# Ctsh (Pro-cathepsin H) in Mus musculus

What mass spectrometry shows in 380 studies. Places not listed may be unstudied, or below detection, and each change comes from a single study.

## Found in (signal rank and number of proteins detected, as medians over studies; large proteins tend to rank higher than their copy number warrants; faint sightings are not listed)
  alveolar macrophages  rank 34 of 4000 (1 study)
  liver sinusoidal endothelial cells  rank 140 of 6500 (1 study)
  liver endothelial cells  rank 120 of 4100 (1 study)
  splenic red pulp macrophages  rank 330 of 6400 (1 study)
  blood myeloid cells  rank 320 of 6000 (1 study)
  cultured microglia  rank 350 of 7000 (1 study)
  bronchoalveolar lavage fluid  rank 170 of 1100 (3 studies, 120 to 690)
  liver-recruited macrophages  rank 390 of 4600 (1 study)
  spinal cord macrophages  rank 600 of 8400 (1 study)
  hepatoma cells  rank 630 of 8600 (1 study)
  urine  rank 170 of 600 (4 studies, 140 to 200)
  peritoneal macrophages  rank 580 of 6800 (1 study)
  back skin dermis  rank 320 of 1900 (1 study)
  bone marrow-derived dendritic cells (Mus musculus with Murine coronavirus)  rank 390 of 2600 (1 study)
  bone marrow-derived dendritic cells  rank 470 of 2900 (2 studies, 320 to 610)
  lineage-negative bone marrow cells  rank 580 of 4000 (1 study)
  ear dermis  rank 420 of 2000 (1 study)
  kidney cortex  rank 390 of 1700 (1 study)
  pancreatic ductal adenocarcinoma xenograft (Homo sapiens with Mus musculus)  rank 530 of 2800 (1 study)
  seminal vesicle  rank 240 of 560 (1 study)
  macrophages  rank 810 of 5500 (2 studies, 760 to 860)
  peritoneal exudate cells  rank 790 of 4700 (1 study)
  preosteoclasts  rank 860 of 5600 (1 study)
  spleen  rank 930 of 6300 (12 studies, middle half 810 to 1700)
  Renca cells  rank 360 of 920 (1 study)
  lung  rank 880 of 5400 (20 studies, middle half 620 to 1100)
  pericytes  rank 850 of 5000 (1 study)
  primary myoblasts  rank 950 of 6000 (1 study)
  intestine  rank 970 of 6000 (4 studies, 800 to 2000)
  lung neutrophils  rank 790 of 4000 (2 studies, 520 to 1100)
  B cells  rank 1000 of 6000 (3 studies, 950 to 2100)
  cerebrospinal fluid  rank 570 of 1900 (3 studies, 410 to 640)
  sperm  rank 850 of 4200 (3 studies, 650 to 3200)
  skin fibroblasts  rank 970 of 5400 (1 study)
  saliva  rank 720 of 2700 (1 study)
  kidney  rank 940 of 4600 (27 studies, middle half 780 to 1100)
  calvarial osteoblasts  rank 980 of 4800 (1 study)
  bone marrow monocytes  rank 910 of 4100 (1 study)
  paw skin  rank 1200 of 6900 (2 studies, 1000 to 1400)
  microglia  rank 1100 of 6100 (8 studies, middle half 800 to 1600)
  primary hepatocytes  rank 1000 of 4900 (2 studies, 550 to 1500)
  forearm bone  rank 1200 of 6400 (1 study)
  cortical GFP-negative cells  rank 950 of 3900 (2 studies, 650 to 1300)
  gonadal white adipocytes  rank 1400 of 7600 (1 study)
  pelvis  rank 1200 of 6100 (1 study)
  liver  rank 1100 of 4500 (92 studies, middle half 810 to 1300)
  bone marrow neutrophils  rank 1000 of 4000 (3 studies, 900 to 1500)
  hepatocytes  rank 1200 of 5300 (4 studies, 530 to 1800)
  bone marrow  rank 1100 of 4400 (4 studies, 690 to 4000)
  femur  rank 1100 of 3700 (2 studies, 770 to 1300)
  subcutaneous white adipose tissue  rank 1500 of 6900 (2 studies, 1300 to 1600)
  aortic arch  rank 720 of 1700 (1 study)
  brain endothelial cells  rank 1200 of 4300 (5 studies, 850 to 1700)
  Y1 cells  rank 1000 of 3400 (1 study)
  epididymal white adipose tissue  rank 1200 of 4800 (5 studies, 950 to 2100)
  alveolar type 2 cells  rank 1100 of 3700 (1 study)
  dorsal root ganglion macrophages  rank 770 of 1900 (1 study)
  Hoxb8-derived macrophages  rank 1300 of 5100 (2 studies, 860 to 1800)
  bEnd.3 cells  rank 1400 of 5300 (2 studies, 1300 to 1500)
  trachea  rank 710 of 1300 (1 study)
  thoracic aorta  rank 1800 of 7900 (1 study)
  blood plasma  rank 990 of 2400 (1 study)
  aorta  rank 1200 of 3600 (3 studies, 720 to 1600)
  cochlea  rank 750 of 1300 (1 study)
  synovial fluid cells  rank 1200 of 3100 (1 study)
  intestinal epithelial cells  rank 1900 of 7300 (1 study)
  small intestine  rank 1800 of 6900 (1 study)
  visceral adipose tissue  rank 1800 of 6300 (2 studies, 1300 to 2300)
  skin  rank 1100 of 2600 (4 studies, 800 to 2200)
  AML cells  rank 1700 of 5600 (1 study)
  embryo  rank 1700 of 5700 (1 study)
  lung tumor  rank 1600 of 5000 (2 studies, 820 to 2400)
  calvaria  rank 1600 of 4600 (1 study)
  bone marrow-derived macrophages  rank 1400 of 3600 (13 studies, middle half 850 to 1600)
  stomach  rank 2200 of 8000 (2 studies, 1700 to 2700)
  sciatic nerve  rank 2000 of 6700 (4 studies, 1000 to 2400)
  kidney tubules  rank 2000 of 6100 (2 studies, 1000 to 2900)
  subcutaneous adipose tissue  rank 2000 of 6200 (2 studies, 1100 to 2900)
  adipose tissue  rank 2100 of 6500 (1 study)
  pulmonary artery smooth muscle cells  rank 1200 of 2200 (1 study)
  astrocytes  rank 2200 of 6800 (2 studies, 1200 to 3100)
  jejunum  rank 2000 of 5400 (3 studies, 990 to 2200)
  marginal zone B cells  rank 1900 of 4900 (1 study)
  splenic marginal zone B cells  rank 1900 of 4900 (1 study)
  activated B cells  rank 2400 of 7800 (2 studies, 980 to 3800)
  forepaw  rank 1600 of 3500 (1 study)
  sublingual gland  rank 1700 of 3900 (1 study)
  monocytic MDSCs  rank 1200 of 1900 (1 study)
  bone marrow inflammatory monocytes  rank 2300 of 6700 (1 study)
  pancreatic cancer organoids  rank 2000 of 5100 (1 study)
  cortex  rank 2300 of 6700 (1 study)
  neuroblastoma tumor  rank 2600 of 8200 (2 studies, 700 to 4500)
  reprogrammed hepatocytes  rank 1800 of 3800 (1 study)
  forebrain  rank 2500 of 7600 (1 study)
  superior mesenteric artery  rank 1400 of 2400 (1 study)
  small intestine epithelium  rank 1900 of 4200 (2 studies, 1800 to 2000)
  cecum  rank 1900 of 4200 (1 study)
  pancreatic cancer cells  rank 2500 of 7100 (1 study)
  iKras PDAC cells  rank 2100 of 5100 (1 study)
  colon  rank 1900 of 3900 (9 studies, middle half 1600 to 2800)
  cancer-associated fibroblasts  rank 2300 of 5500 (1 study)
  colon epithelial cells  rank 2300 of 5800 (4 studies, 1500 to 4000)
  submandibular gland  rank 1900 of 3900 (1 study)
  lymph node fibroblastic reticular cells  rank 1600 of 2800 (1 study)
  Hepa 1-6 cells  rank 2400 of 6100 (2 studies, 790 to 4100)
  spleen B cells  rank 2400 of 5900 (2 studies, 1600 to 3200)
  prostate  rank 1700 of 3100 (2 studies, 1500 to 2000)
  spinal cord stem cell cultures  rank 2800 of 7700 (1 study)
  fetal liver HSPCs  rank 1900 of 3800 (1 study)
  kidney (Mus musculus with Mouse kidney parvovirus)  rank 1400 of 2100 (1 study)
  glomerulus  rank 2500 of 6300 (3 studies, 2100 to 4200)
  AML12 cells  rank 2400 of 5800 (2 studies, 1900 to 3000)
  small cell lung cancer cells  rank 2400 of 5700 (1 study)
  left atrium  rank 2400 of 5500 (1 study)
  muscle  rank 2000 of 3500 (2 studies, 1600 to 2300)
  fibroblasts  rank 3000 of 7900 (1 study)
  hippocampus  rank 2600 of 5800 (4 studies, 1700 to 5200)
  distal colon  rank 2600 of 6000 (1 study)
  ileum  rank 2700 of 6100 (1 study)
  skeletal muscle  rank 2800 of 6500 (3 studies, 2200 to 3900)
  intestinal organoids  rank 2500 of 5300 (2 studies, 1700 to 3400)
  circle of Willis  rank 2200 of 4000 (1 study)
  peritoneal mast cells  rank 2400 of 4700 (1 study)
  LM3 cells  rank 2700 of 5800 (1 study)
  heart  rank 2500 of 4700 (13 studies, middle half 2100 to 3000)
  osteoclasts  rank 2200 of 3500 (1 study)
  heart left ventricle  rank 2600 of 4600 (2 studies, 2400 to 2800)
  right atrium  rank 2800 of 5500 (1 study)
  Paneth cells (Mus musculus with Salmonella enterica)  rank 2600 of 4600 (1 study)
  C2C12 cells  rank 3300 of 7200 (1 study)
  MutuDC cells  rank 3100 of 6400 (1 study)
  proximal colon  rank 3000 of 5900 (1 study)
  Paneth cells  rank 2700 of 4600 (1 study)
  soleus muscle  rank 2600 of 4200 (1 study)
  CD4+ T cells  rank 3400 of 7100 (3 studies, 3300 to 3800)
  mammary xenograft tumor (Homo sapiens with Mus musculus)  rank 3600 of 8100 (1 study)
  left ventricle  rank 2900 of 5100 (2 studies, 2300 to 3500)
  right ventricle  rank 2900 of 5000 (2 studies, 2700 to 3100)
  tendon  rank 2500 of 3600 (1 study)
  cardiomyocytes  rank 3200 of 5800 (2 studies, 2800 to 3600)
  lung fibroblasts  rank 3600 of 7100 (1 study)
  testis  rank 3600 of 6800 (4 studies, 2200 to 6300)
  pancreas  rank 3800 of 7400 (2 studies, 3200 to 4500)
  ovary  rank 3700 of 6900 (2 studies, 3400 to 4000)
  brown adipose tissue  rank 3500 of 6100 (3 studies, 3200 to 3700)
  immortalized macrophages  rank 3300 of 4900 (1 study)
  brain  rank 4000 of 6900 (3 studies, 2800 to 6000)
  dorsal root ganglion  rank 4500 of 8800 (2 studies, 4400 to 4600)
  diaphragm  rank 3700 of 6100 (1 study)
  MH22a cells  rank 4100 of 6300 (1 study)
  muscle stem cells  rank 4400 of 6900 (1 study)
  T cells  rank 4300 of 6100 (1 study)
  tenocytes  rank 4300 of 6200 (1 study)
  colon epithelium (Mus musculus with Citrobacter rodentium)  rank 4400 of 6300 (1 study)
  pancreatic islets  rank 5100 of 8400 (3 studies, 2700 to 5800)
  IMG microglial cells  rank 5100 of 8100 (1 study)
  retina  rank 5200 of 7700 (1 study)
  thalamus  rank 5800 of 8800 (1 study)

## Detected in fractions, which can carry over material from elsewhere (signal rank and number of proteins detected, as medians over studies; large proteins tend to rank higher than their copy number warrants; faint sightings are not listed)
  brain endothelial cells, culture medium  rank 180 of 2000 (1 study)
  bone marrow, membranes  rank 400 of 8500 (1 study)
  8661 pancreatic cancer cells, culture medium  rank 250 of 2600 (1 study)
  lung, soluble fraction  rank 280 of 1900 (1 study)
  bone marrow, cytoplasm  rank 580 of 7300 (1 study)
  kidney tubular epithelial cells, mitochondria  rank 250 of 1400 (1 study)
  splenic dendritic cells, intracellular compartment  rank 300 of 1500 (1 study)
  9091 pancreatic cancer cells, culture medium  rank 410 of 2700 (1 study)
  kidney, mitochondria  rank 330 of 1600 (1 study)
  liver, mitochondria  rank 420 of 2200 (5 studies, 330 to 640)
  liver, cytoplasm  rank 850 of 6600 (1 study)
  lung, insoluble fraction  rank 480 of 2000 (1 study)
  liver, post-nuclear supernatant  rank 700 of 3800 (1 study)
  gonadal white adipocytes, culture medium  rank 970 of 6900 (1 study)
  brain microvessels, microvascular fragments  rank 1200 of 9100 (1 study)
  liver, membranes  rank 860 of 3500 (1 study)
  small intestinal epithelial cells, cytosol  rank 1100 of 4900 (1 study)
  astrocytes, culture medium  rank 990 of 3400 (1 study)

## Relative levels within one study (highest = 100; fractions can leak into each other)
  kidney 100, liver 100, brain 8
  lung 100, kidney 8, spleen 4
  cultured microglia 100, microglia 12
  kidney 100, liver 70, brain 7
  liver 100, kidney 78, spleen 66, lung 46, down to stomach 13
  paw skin 100, sciatic nerve 42, dorsal root ganglion 14, dorsal spinal cord 7
  fractions of 4T1 cells: motile vesicles 100, blebbisomes 33, small extracellular vesicles 16, 2800 g pellet 16, down to large extracellular vesicles 9

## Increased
  high-fat diet vs normal chow diet — aorta arch of adult male Ldlr-/- mice — 2.3× (n=5)
  angiotensin II infusion vs saline — aorta segments of adult male Apoe-/- mice — 2.4× (n=48)
  angiotensin II infusion vs saline — aorta segments of adult male Ldlr-/- mice — 2.3× (n=48)
  rapamycin vs no rapamycin, both with anti-IgM + anti-CD40 + IL-4 — primary B cells from mouse lymph nodes, activated in culture — 1.7× (n=3)
  Compound 27 Elovl1 inhibitor (5 days) vs vehicle — cytoplasmic fraction of bone marrow cells from INR leukemic mice co-cultured with bone marrow endothelial cells — 2.1× (n=3)
  Compound 27 Elovl1 inhibitor (7 days) vs vehicle — membrane fraction of bone marrow cells from INR leukemic mice co-cultured with bone marrow endothelial cells — 1.5× (n=3)
  high-fat diet vs normal chow diet — interscapular brown adipose tissue of mice — 2.2× (n=4)
  18 months vs 3 months of age, A30P transgenic — cerebrospinal fluid of mice — 2.1× (n=6)
  lysolecithin lesion at 7 dpi vs no injection — corpus callosum of mice — quantified only in 7 dpi (n=4)
  lysolecithin lesion at 14 dpi vs no injection — corpus callosum of mice — quantified only in 14 dpi (n=5)
  Dmxl1 and Dmxl2 double knockout vs control sgRNA — conditioned Opti-MEM medium (secretome) of doxycycline-induced Cas9 mouse embryonic fibroblasts — quantified only in Dmxl1/2 DKO (n=5)
  high-fat diet, L-NAME and chronic hypoxia vs standard chow diet — left ventricle of adult mice — 1.5× (n=5)
  Slc6a6 (TauT) knockout vs wild type — Lin-negative leukemia stem cells sorted from spleens of leukemic mice — 17× (n=5)
  Nedd4-2 conditional knockout vs control, both on vehicle food — lungs of adult mice with doxycycline-inducible Nedd4-2 deletion in lung epithelial cells and littermate controls — 1.9× (n=8)
  bleomycin-induced fibrosis at day 28 vs healthy day 0 — lung tissue of mice — 2.4× (n=4)
  bleomycin vs saline, in Vcan heterozygous mice — lung tissue of mice — 3.2× (n=3)
  bleomycin (21 days) vs PBS, in wild type — lung of adult C57BL/6J mice — 1.4× (n=3)
  Bothrops jararaca venom (3 h) vs saline — lung of mice — 2.6× (n=6)
  450 mOsm/l medium vs 350 mOsm/l control, both at 37 °C — quiescent primary lung fibroblasts from mice, grown to confluence in culture — 2.9× (n=2)
  32 °C vs 37 °C, both in 350 mOsm/l medium — quiescent primary lung fibroblasts from mice, grown to confluence in culture — 1.8× (n=2)
  poly(I:C) (10 µg/ml, 24 h) vs untrained — macrophages differentiated in culture from mouse Hoxb8 progenitors with M-CSF — 2.1× (n=4)
  APP NL-G-F knock-in vs wild type, 12 months old — CD11b-positive microglia isolated from cerebrum of mice — 2.7× (n=3)
  Cln3Δex7/8 homozygous vs control, at 12 months of age — acutely isolated (CD11b MACS) microglia from mice — 1.9× (n=4)
  postnatal day 10 vs day 5 — oocytes isolated from mouse ovaries — 3.1× (n=6)
  cerulein-induced acute pancreatitis vs sham — pancreas of mice — 1.6× (n=6)
  treated vs untreated — proximal colon of mice — 1.6× (n=8)
  Pkp2 conditional knockout vs control — right ventricle of mice — 1.9× (n=5)
  spared nerve injury vs sham surgery, 14 days after — sciatic nerve of 4-week-old male mice — 1.9× (n=6)
  4 weeks vs 1 week of age — spleen of C57BL/6J mice — 3.3× (n=10)
  smooth muscle-specific LRP1 knockout vs wild type — superior mesenteric artery of 14-week-old mice — 4.7× (n=4)
  Mov10l1 conditional knockout vs littermate control — testes of adult mice — 1.6× (n=5)

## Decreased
  trametinib plus nintedanib (3 days) vs untreated — secreted proteins in concentrated culture supernatant of mouse 9091 pancreatic cancer cells — 3.1× (n=3)
  trametinib plus nintedanib (7 days) vs untreated — secreted proteins in concentrated culture supernatant of mouse 9091 pancreatic cancer cells — 2.9× (n=3)
  activated vs naive — primary B cells from mouse lymph nodes — 11× (n=3)
  LPS and IL-4 (24 h) vs naive — CD19+ B cells sorted from lymph nodes of adult C57BL/6 mice — 1.9× (n=3)
  TLR9 ligand added vs none, in wild-type B cells stimulated with anti-IgM and anti-CD40 — splenic CD23+ B cells from mice, purified and stimulated in vitro — 1.3× (n=4)
  anti-CD40 (40 h) vs naive — B cells purified from lymph nodes of adult C57BL/6 mice — 1.6× (n=3)
  anti-CD40 + IL-4 (40 h) vs naive — B cells purified from lymph nodes of adult C57BL/6 mice — 1.9× (n=3)
  anti-IgM (40 h) vs naive — B cells purified from lymph nodes of adult C57BL/6 mice — 2.6× (n=3)
  anti-IgM + anti-CD40 (40 h) vs naive — B cells purified from lymph nodes of adult C57BL/6 mice — 4.6× (n=3); this study has 2 more such comparisons
  Candida albicans infection (5 days) vs PBS injection — flow-sorted bone marrow neutrophils of adult mice — 2.3× (n=3)
  LPS (48 h) vs unchallenged, mannose receptor knockout mice — bronchoalveolar lavage fluid of mice — 3.1×
  Psme3 siRNA vs control luciferase siRNA — mouse C2C12 myoblast cells — 2.1× (n=2)
  CD3/CD28 stimulation for 48 h vs not stimulated, Foxk1 knockout — CD8+ T cells from wild-type mice — quantified only in KO unstimulated (n=4)
  wild-type C. rodentium-attached cells (6 dpi) vs uninfected — EpCAM+ colonic epithelial cells sorted from distal colon of C57BL/6 mice — 2.1× (n=3)
  CRM12 C. rodentium-attached cells (6 dpi) vs uninfected — EpCAM+ colonic epithelial cells sorted from distal colon of C57BL/6 mice — 1.6× (n=3)
  CYLD-deficient vs wild-type, day 4 of reprogramming — mouse embryonic fibroblasts and early iPSC colonies during reprogramming with Yamanaka factors — 1.6× (n=3)
  day 3 vs day 0 of reprogramming, CYLD-deficient — mouse embryonic fibroblasts and early iPSC colonies during reprogramming with Yamanaka factors — 3.4× (n=3)
  CCDC134 knockout vs control sgRen — Hoxb8-immortalized myeloid progenitors from C57BL/6 mice differentiated into macrophages in culture — 2× (n=4)
  Kras G12D induction (doxycycline 24 h) vs uninduced — organic phase (non-RNA-bound) protein fraction (OOPS) of mouse iKras pancreatic ductal adenocarcinoma cells — 1.7× (n=8)
  Kdm5b knockout pool vs wild type — immortalized adult-derived mouse microglial (IMG) cells — 1.8× (n=3)
  LPS (24 h) vs untreated, in wild type cells — immortalized adult-derived mouse microglial (IMG) cells — 1.8× (n=3)
  LPS (24 h) vs untreated, in Kdm5b knockout cells — immortalized adult-derived mouse microglial (IMG) cells — 1.5× (n=3)
  LPS (24 h) vs untreated — immortalized mouse macrophages (wild type) — 2.9× (n=3)
  LPS (24 h) vs untreated, in MARCKS knockout cells — immortalized mouse macrophages with CRISPR MARCKS knockout — 2.1× (n=3)
  wild-type Citrobacter rodentium infection vs uninfected — intestinal epithelial cells isolated from the colon of mice — 1.8× (n=2)
  differentiated enterocyte-like state (Wnt inhibition with IWP-2) vs crypt-like state (Wnt stimulation with CHIR99021) — mini-gut organoids grown from mouse Lgr5+ intestinal stem cells in Matrigel — 2.1× (n=3)
  differentiated (Wnt inhibition, IWP-2) vs crypt-like (Wnt stimulation, CHIR99021) — mini-gut organoids grown in Matrigel from mouse Lgr5+ intestinal stem cells — 2.2× (n=3)
  DEN-induced tumor vs saline-treated liver — mitochondria isolated from liver of adult C3H/HeJ mice — 1.9× (n=8)
  high-fat diet vs normal chow diet — liver of adult male C57BL/6J mice — 1.7× (n=2)
  hepatocyte Tsc1 knockout vs wild type — livers of adult female mice after 24 h fasting — 1.3× (n=4)
  hepatocyte Tsc1 knockout with RagA GTP vs wild type — livers of adult female mice after 24 h fasting — 1.3× (n=4)
  liver-specific Lonp1 knockout vs wild type — liver of mice — 2.1× (n=3)
  pirfenidone vs vehicle in Nedd4-2 conditional knockout mice — lungs of adult mice with doxycycline-inducible Nedd4-2 deletion in lung epithelial cells and littermate controls — 1.7× (n=8)
  4F mini-oocytes (day 21) vs in vivo fully grown oocytes — oocyte-like cells (mini-oocytes) induced in culture from mouse embryonic stem cells vs fully grown oocytes collected from ovaries of mice — 13× (n=3)
  bafilomycin A1 vs mock — MutuDC dendritic cell line from mouse — 2.5× (n=3)
  cold (5 °C) vs thermoneutral (30 °C), 3 weeks — subcutaneous white adipose tissue of male C57BL/6J mice — 1.5× (n=5)

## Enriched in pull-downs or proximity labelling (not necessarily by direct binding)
  LysoTag lysosome IP vs mock IP, VPS35 D620N — anti-HA pull-downs from immortalized mouse embryonic fibroblasts — 38× (n=6)
  LysoTag (L+) lysosome IP vs control (L-) IP — lysosome immunoprecipitates from liver of adult mice — 49× (n=3)

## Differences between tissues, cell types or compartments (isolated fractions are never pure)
  MoVes vs small EVs — extracellular vesicles from mouse 4T1 breast cancer cells — 6.7× higher (n=3)
  MoVes vs large EVs — extracellular vesicles from mouse 4T1 breast cancer cells — 10× higher (n=3)
  brain capillary fraction vs whole brain lysate — Mus musculus — 13× higher (n=4)
  GFP-positive interneurons vs GFP-negative cells, both from sham mice — Mus musculus — 1.8× higher (n=6)
  GFP-positive interneurons vs GFP-negative cells, both sham — Mus musculus — 2× higher (n=6)
  cTECs vs mTECs — Mus musculus — 5.6× lower (n=3)
  dorsal spinal cord vs dorsal root ganglia — Mus musculus — 1.9× lower (n=6)
  kidney vs brain — Mus musculus — 12× higher (n=2)
  kidney vs brain — Mus musculus — 14× higher (n=2)
  kidney vs liver, ZT7 — Mus musculus nuclear extract — 2.7× higher (n=3)
  kidney vs liver, ZT10 — Mus musculus nuclear extract — 1.9× lower (n=3)
  liver vs brain — Mus musculus — 12× higher (n=2)
  pericentric heterochromatin vs whole nuclei, liver — Mus musculus liver — quantified only in liver nuclei (n=3)
  liver vs brain — Mus musculus — 9.8× higher (n=2)
  lung vs kidney — Mus musculus — 10× higher (n=3)
  lung vs liver, ZT10 — Mus musculus nuclear extract — 2.1× lower (n=3)
  sorted mast cells vs total peritoneal exudate cells — Mus musculus — 3.3× lower (n=6)
  pDC vs cDC2 — Mus musculus — 1.9× higher (n=4)
  podocytes vs endothelial cells — Mus musculus — quantified only in podocyte (n=5)